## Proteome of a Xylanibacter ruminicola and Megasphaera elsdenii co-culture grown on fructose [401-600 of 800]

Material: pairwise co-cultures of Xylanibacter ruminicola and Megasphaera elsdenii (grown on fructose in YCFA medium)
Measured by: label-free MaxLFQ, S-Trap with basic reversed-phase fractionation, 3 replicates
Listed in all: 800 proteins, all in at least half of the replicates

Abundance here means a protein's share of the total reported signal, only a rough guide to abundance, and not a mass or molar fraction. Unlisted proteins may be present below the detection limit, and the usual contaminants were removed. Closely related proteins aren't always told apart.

401. AVO74780.1 (peptidase M16) | 0.036%
402. AVO73709.1 (pyruvate carboxylase) | 0.036%
403. AVO75552.1 (N-acetylmuramoyl-L-alanine amidase) | 0.036%
404. AVO74403.1 (iron hydrogenase) | 0.036%
405. AVO74839.1 (hypothetical protein C6362_07780) | 0.035%
406. AVO74560.1 (hypothetical protein C6362_06235) | 0.035%
407. WP_014015667.1 (NAD(P)-dependent oxidoreductase) | 0.035%
408. CCC74192.1 (glucose-1-phosphate adenylyltransferase) | 0.035%
409. AVO73694.1 (tRNA (adenosine(37)-N6)-threonylcarbamoyltransferase complex dimerization subunit type 1 TsaB) | 0.034%
410. AVO74760.1 (NADPH-dependent 7-cyano-7-deazaguanine reductase QueF) | 0.034%
411. AVO74411.1 (tyrosine--tRNA ligase) | 0.034%
412. AVO75179.1 (glutamine synthetase) | 0.033%
413. AVO74286.1 (M13 family peptidase) | 0.033%
414. AVO75440.1 (amidophosphoribosyltransferase) | 0.033%
415. AVO73578.1 (homocysteine S-methyltransferase) | 0.033%
416. CCC72309.1 (putative arabinose 5-phosphate isomerase) | 0.033%
417. AVO73571.1 (dephospho-CoA kinase) | 0.033%
418. AVO74152.1 (diaminopimelate epimerase) | 0.032%
419. AVO75303.1 (hypothetical protein C6362_10305) | 0.032%
420. AVO75319.1 (DNA-directed RNA polymerase subunit omega) | 0.032%
421. AVO73481.1 (flavodoxin family protein) | 0.032%
422. CCC72812.1 (predicted: kinesin-like protein KIF15-like) | 0.032%
423. AVO74998.1 (Nif3-like dinuclear metal center hexameric protein) | 0.031%
424. AVO73964.1 (prephenate dehydrogenase/arogenate dehydrogenase family protein) | 0.031%
425. AVO75030.1 (ribosome silencing factor) | 0.031%
426. AVO75068.1 (thymidine phosphorylase) | 0.031%
427. AVO74799.1 (hypothetical protein C6362_07570) | 0.031%
428. AVO73787.1 (UDP-3-O-[3-hydroxymyristoyl] N-acetylglucosamine deacetylase) | 0.03%
429. AVO74491.1 (carbamoyl-phosphate synthase large subunit) | 0.03%
430. AVO75211.1 (dTDP-4-dehydrorhamnose 3,5-epimerase) | 0.03%
431. AVO73944.1 (hypothetical protein C6362_02715) | 0.03%
432. AVO75476.1 (oxidoreductase) | 0.03%
433. AVO74918.1 (alcohol dehydrogenase) | 0.03%
434. AVO75218.1 (6-phosphofructokinase) | 0.03%
435. AVO74825.1 (tryptophan--tRNA ligase) | 0.03%
436. AVO75039.1 (molecular chaperone HtpG) | 0.029%
437. AVO74909.1 (threonylcarbamoyl-AMP synthase) | 0.029%
438. AVO75057.1 (histidine--tRNA ligase) | 0.028%
439. AVO74129.1 (3-oxoacid CoA-transferase) | 0.028%
440. AVO74802.1 (acyl-CoA dehydrogenase) | 0.028%
441. AVO73913.1 (imidazole glycerol phosphate synthase subunit HisH) | 0.028%
442. AVO74939.1 (aldehyde dehydrogenase family protein) | 0.028%
443. AVO74041.1 (hypothetical protein C6362_03250) | 0.027%
444. AVO75615.1 (UDP-N-acetylmuramoyl-L-alanyl-D-glutamate--2,6-diaminopimelate ligase) | 0.027%
445. AVO74316.1 (carbon starvation protein A) | 0.027%
446. AVO74689.1 (methylmalonyl-CoA carboxyltransferase) | 0.027%
447. AVO74913.1 (O-acetylhomoserine aminocarboxypropyltransferase/cysteine synthase) | 0.027%
448. AVO74578.1 (rRNA pseudouridine synthase) | 0.027%
449. AVO75618.1 (protein translocase subunit SecD) | 0.027%, detected in 2 of 3
450. AVO74899.1 (lactoylglutathione lyase) | 0.027%
451. WP_014015942.1 (methyltransferase domain-containing protein) | 0.026%, detected in 2 of 3
452. AVO75103.1 (electron transfer flavoprotein subunit alpha/FixB family protein) | 0.026%, detected in 2 of 3
453. AVO75530.1 (ATP-dependent protease ATPase subunit HslU) | 0.026%
454. AVO75408.1 (NAD(P)-dependent oxidoreductase) | 0.026%
455. AVO74927.1 (HD domain-containing protein) | 0.026%
456. AVO73645.1 (peptidase T) | 0.025%
457. AVO73939.1 (anthranilate phosphoribosyltransferase) | 0.025%, detected in 2 of 3
458. AVO75488.1 (Asp-tRNA(Asn)/Glu-tRNA(Gln) amidotransferase subunit GatA) | 0.025%
459. WP_014016182.1 (iron-containing alcohol dehydrogenase) | 0.025%
460. AVO73986.1 (hypothetical protein C6362_02950) | 0.025%
461. WP_014015863.1 (class II fructose-bisphosphatase) | 0.025%, detected in 2 of 3
462. AVO73682.1 (glutamine-hydrolyzing GMP synthase) | 0.025%
463. AVO75100.1 (PhzF family phenazine biosynthesis protein) | 0.025%
464. AVO73962.1 (3-phosphoshikimate 1-carboxyvinyltransferase) | 0.025%
465. AVO74019.1 (NifU family protein) | 0.025%
466. AVO74016.1 (hypothetical protein C6362_03115) | 0.025%
467. AVO75088.1 (glyoxalase) | 0.024%
468. AVO75232.1 (dihydroorotate dehydrogenase electron transfer subunit) | 0.024%
469. AVO74358.1 (carbonic anhydrase) | 0.024%
470. AVO73916.1 (histidinol dehydrogenase) | 0.024%
471. AVO74673.1 (KH domain-containing protein) | 0.024%
472. WP_014015502.1 (NADH:flavin oxidoreductase) | 0.024%
473. CCC72502.1 (P-protein) | 0.024%, detected in 2 of 3
474. AVO75571.1 (ATP-dependent metallopeptidase FtsH/Yme1/Tma family protein) | 0.024%
475. AVO73912.1 (1-(5-phosphoribosyl)-5-[(5-phosphoribosylamino)methylideneamino]imidazole-4-carboxamide isomerase) | 0.024%
476. AVO75194.1 (ATP synthase F1 subunit gamma) | 0.024%
477. AVO74666.1 (PDZ domain-containing protein) | 0.024%
478. AVO73885.1 (amino acid ABC transporter ATP-binding protein) | 0.023%, detected in 2 of 3
479. AVO75313.1 (type I-F CRISPR-associated protein Csy3) | 0.023%
480. AVO74368.1 (hypothetical protein C6362_05135) | 0.023%
481. AVO75055.1 (transcriptional repressor) | 0.023%
482. AVO75201.1 (biotin synthase BioB) | 0.023%
483. WP_014016919.1 (DUF4127 family protein) | 0.023%
484. AVO74242.1 (hypothetical protein C6362_04400) | 0.023%
485. AVO73926.1 (hypothetical protein C6362_02595) | 0.022%
486. AVO75387.1 (cyclase family protein) | 0.022%
487. AVO73793.1 (nickel-dependent lactate racemase) | 0.022%
488. AVO75197.1 (glycine--tRNA ligase subunit alpha) | 0.022%
489. AVO74955.1 (hypothetical protein C6362_08460) | 0.022%
490. AVO75538.1 (ATP-dependent helicase) | 0.022%
491. AVO74575.1 (ribonuclease Y) | 0.022%
492. AVO74321.1 (LarC family nickel insertion protein) | 0.022%
493. AVO73950.1 (bifunctional UDP-N-acetylglucosamine diphosphorylase/glucosamine-1-phosphate N-acetyltransferase GlmU) | 0.022%
494. AVO75333.1 (riboflavin synthase) | 0.022%
495. AVO74561.1 (UDP-3-O-(3-hydroxymyristoyl)glucosamine N-acyltransferase) | 0.021%
496. AVO74871.1 (sulfurtransferase-like selenium metabolism protein YedF) | 0.021%
497. AVO74202.1 (hypothetical protein C6362_04190) | 0.021%
498. AVO73503.1 (tetratricopeptide repeat protein) | 0.021%
499. AVO74087.1 (DNA gyrase subunit A) | 0.021%, detected in 2 of 3
500. AVO75421.1 (cupin domain-containing protein) | 0.021%
501. AVO75004.1 (MBL fold metallo-hydrolase) | 0.021%
502. AVO73642.1 (pyruvate kinase) | 0.021%
503. AVO73957.1 (type I 3-dehydroquinate dehydratase) | 0.021%
504. AVO75526.1 (type II toxin-antitoxin system HicB family antitoxin) | 0.021%
505. AVO75198.1 (glycine--tRNA ligase subunit beta) | 0.021%
506. recA (Protein RecA) from Xylanibacter ruminicola | 0.021%
507. AVO74367.1 (FAD-binding oxidoreductase) | 0.02%
508. AVO75603.1 (hypothetical protein C6362_05830) | 0.02%
509. AVO74750.1 (PHP domain-containing protein) | 0.02%
510. AVO74402.1 (MBL fold hydrolase) | 0.02%
511. AVO74265.1 (putative selenate reductase subunit YgfK) | 0.02%
512. AVO73661.1 (flavin reductase family protein) | 0.02%
513. AVO73615.1 (ATP--guanido phosphotransferase) | 0.02%
514. AVO75325.1 (methionyl-tRNA formyltransferase) | 0.02%
515. AVO75318.1 (guanylate kinase) | 0.02%, detected in 2 of 3
516. AVO73679.1 (DUF296 domain-containing protein) | 0.019%
517. AVO74366.1 (MetQ/NlpA family ABC transporter substrate-binding protein) | 0.019%
518. WP_014016474.1 (methylenetetrahydrofolate--tRNA-(uracil(54)-C(5))-methyltransferase (FADH(2)-oxidizing) TrmFO) | 0.019%
519. AVO75328.1 (Stp1/IreP family PP2C-type Ser/Thr phosphatase) | 0.019%
520. AVO75010.1 (protein tyrosine phosphatase) | 0.019%
521. AVO75119.1 (glycogen synthase GlgA) | 0.019%
522. AVO73911.1 (imidazole glycerol phosphate synthase subunit HisF) | 0.019%
523. AVO73562.1 (bifunctional oligoribonuclease/PAP phosphatase NrnA) | 0.019%, detected in 2 of 3
524. AVO74921.1 (NADH-flavin reductase) | 0.019%
525. AVO74276.1 (cyclic pyranopterin monophosphate synthase MoaC) | 0.019%
526. AVO74992.1 (nitrite/sulfite reductase) | 0.019%
527. AVO74785.1 (UDP-N-acetylmuramoyl-tripeptide--D-alanyl-D-alanine ligase) | 0.018%
528. AVO75291.1 (flavodoxin-dependent (E)-4-hydroxy-3-methylbut-2-enyl-diphosphate synthase) | 0.018%
529. AVO75529.1 (class I SAM-dependent rRNA methyltransferase) | 0.018%
530. AVO74846.1 (DUF177 domain-containing protein) | 0.018%
531. AVO74675.1 (16S rRNA processing protein RimM) | 0.018%, detected in 2 of 3
532. AVO75192.1 (ATP synthase F1 subunit delta) | 0.018%
533. AVO73671.1 (class I SAM-dependent methyltransferase) | 0.018%, detected in 2 of 3
534. AVO74539.1 (PTS-dependent dihydroxyacetone kinase phosphotransferase subunit DhaM) | 0.018%
535. AVO74957.1 (thioether cross-link-forming SCIFF peptide maturase) | 0.018%, detected in 2 of 3
536. CCC74295.1 (peptide chain release factor 2) | 0.018%
537. AVO74749.1 (hypothetical protein C6362_07305) | 0.018%, detected in 2 of 3
538. AVO74855.1 (flavodoxin) | 0.018%
539. AVO74211.1 (hydroxyacid dehydrogenase) | 0.018%
540. AVO75257.1 (hypothetical protein C6362_10060) | 0.018%
541. AVO75066.1 (NUDIX hydrolase) | 0.017%
542. AVO73927.1 (Appr-1-p processing protein) | 0.017%
543. AVO73823.1 (tRNA dihydrouridine synthase DusB) | 0.017%
544. AVO74250.1 (serine/threonine protein phosphatase) | 0.017%
545. AVO74154.1 (hydratase) | 0.017%
546. AVO74815.1 (Holliday junction resolvase RuvX) | 0.017%
547. AVO75117.1 (glycogen/starch/alpha-glucan phosphorylase) | 0.017%
548. AVO74459.1 (capsular biosynthesis protein) | 0.017%
549. AVO75191.1 (ATP synthase F0 subunit B) | 0.017%, detected in 2 of 3
550. AVO73585.1 (ribonuclease R) | 0.017%
551. AVO75592.1 (peptidase M48 Ste24p) | 0.017%
552. AVO73832.1 (bifunctional 3,4-dihydroxy-2-butanone-4-phosphate synthase/GTP cyclohydrolase II) | 0.017%
553. AVO73683.1 (CBS domain-containing protein) | 0.017%
554. AVO75346.1 (S-methyl-5'-thioadenosine phosphorylase) | 0.017%
555. AVO75486.1 (type I 3-dehydroquinate dehydratase) | 0.017%
556. AVO75200.1 (50S ribosomal protein L19) | 0.017%, detected in 2 of 3
557. AVO73553.1 (ornithine carbamoyltransferase) | 0.016%, detected in 2 of 3
558. AVO74629.1 (MogA/MoaB family molybdenum cofactor biosynthesis protein) | 0.016%, detected in 2 of 3
559. WP_014015054.1 (HAD family hydrolase) | 0.016%
560. AVO75067.1 (phosphopentomutase) | 0.016%
561. AVO75347.1 (S-methyl-5-thioribose-1-phosphate isomerase) | 0.016%
562. AVO75106.1 (peptidase S58 family protein) | 0.016%
563. AVO74535.1 (RluA family pseudouridine synthase) | 0.016%, detected in 2 of 3
564. AVO73697.1 (hypothetical protein C6362_01300) | 0.016%
565. AVO75299.1 (hypothetical protein C6362_10285) | 0.016%, detected in 2 of 3
566. AVO74401.1 (cupin domain-containing protein) | 0.016%, detected in 2 of 3
567. AVO74571.1 (30S ribosomal protein S12 methylthiotransferase RimO) | 0.016%
568. AVO73559.1 (PLP-dependent aminotransferase family protein) | 0.016%
569. AVO73549.1 (hypothetical protein C6362_00480) | 0.016%
570. AVO75223.1 (porphobilinogen synthase) | 0.016%
571. AVO74456.1 (protein tyrosine phosphatase) | 0.016%
572. AVO74025.1 (AMP-binding protein) | 0.016%, detected in 2 of 3
573. AVO73875.1 (RNA-binding protein) | 0.016%
574. AVO74795.1 (ADP-glyceromanno-heptose 6-epimerase) | 0.016%
575. WP_014015032.1 (HAD family hydrolase) | 0.016%
576. CCC73174.1 (RNA methyltransferase) | 0.016%
577. AVO73779.1 (3-deoxy-manno-octulosonate cytidylyltransferase) | 0.016%
578. AVO74956.1 (six-cysteine peptide SCIFF) | 0.016%
579. AVO73785.1 (acyl-ACP--UDP-N-acetylglucosamine O-acyltransferase) | 0.015%
580. AVO74804.1 (phenylalanine--tRNA ligase subunit beta) | 0.015%
581. AVO74040.1 (N-acetylglucosamine-6-phosphate deacetylase) | 0.015%
582. AVO75633.1 (DUF370 domain-containing protein) | 0.015%
583. AVO73932.1 (nickel-dependent lactate racemase) | 0.015%
584. AVO74854.1 (carboxymuconolactone decarboxylase family protein) | 0.015%
585. AVO73616.1 (DNA helicase UvrB) | 0.015%, detected in 2 of 3
586. AVO74527.1 (glutamine--fructose-6-phosphate transaminase (isomerizing)) | 0.015%
587. AVO75378.1 (transcriptional repressor LexA) | 0.015%
588. AVO74160.1 (hypothetical protein C6362_03970) | 0.014%
589. AVO74458.1 (chain-length determining protein) | 0.014%
590. AVO74550.1 (SpoIVB peptidase S55) | 0.014%
591. AVO74172.1 (tRNA uridine-5-carboxymethylaminomethyl(34) synthesis GTPase MnmE) | 0.014%, detected in 2 of 3
592. AVO75015.1 (preprotein translocase subunit SecA) | 0.014%, detected in 2 of 3
593. AVO73945.1 (glutathione peroxidase) | 0.014%
594. AVO75175.1 (elongation factor 4) | 0.014%, detected in 2 of 3
595. AVO73890.1 (hypothetical protein C6362_02400) | 0.014%
596. AVO73729.1 (enoyl-CoA hydratase/isomerase family protein) | 0.014%
597. AVO74139.1 (efflux RND transporter periplasmic adaptor subunit) | 0.014%
598. CCC72720.1 (putative aminotransferase) | 0.014%
599. AVO74264.1 (putative aminohydrolase SsnA) | 0.014%
600. AVO73660.1 (4Fe-4S dicluster domain-containing protein) | 0.013%